## Neurospora crassa NCU03556 (Peroxisomal membrane protein Pmp47)

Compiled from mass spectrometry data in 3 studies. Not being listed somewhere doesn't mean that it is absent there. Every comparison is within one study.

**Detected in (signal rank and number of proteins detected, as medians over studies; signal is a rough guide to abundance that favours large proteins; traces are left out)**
conidia	no. 1100 of 3600 (1 study)
mycelium	no. 1500 of 3600 (1 study)
cultured cells	no. 1600 of 3200 (2 studies, 1500 to 1800)